# YWHAB 14-3-3 protein beta/alpha in Gallus gallus

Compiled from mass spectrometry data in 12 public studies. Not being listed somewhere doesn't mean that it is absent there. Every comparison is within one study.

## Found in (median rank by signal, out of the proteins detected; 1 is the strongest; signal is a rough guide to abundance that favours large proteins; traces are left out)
• brain | #80 of 6300 (1 study)
• DT40 cells | #100 of 5100 (2 studies, 55 to 150)
• DF-1 cells (Gallus gallus with Infectious bursal disease virus) | #110 of 2900 (1 study)
• DF-1 cells | #130 of 2800 (1 study)
• skeletal muscle | #99 of 1000 (1 study)
• midbrain | #240 of 5800 (1 study)
• blood plasma | #160 of 660 (1 study)
• upper beak epithelium | #240 of 1500 (1 study)
• liver | #360 of 3300 (2 studies, 90 to 630)
• egg tooth | #260 of 1400 (1 study)
• embryonic fibroblasts | #660 of 2300 (1 study)
• bursa of Fabricius (Gallus gallus with Reticuloendotheliosis virus) | #1300 of 5600 (1 study)
• breast muscle | #690 of 1300 (1 study)

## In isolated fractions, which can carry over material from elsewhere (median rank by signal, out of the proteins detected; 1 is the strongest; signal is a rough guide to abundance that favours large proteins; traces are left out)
• DT40 cells, chromatin | #960 of 5700 (1 study)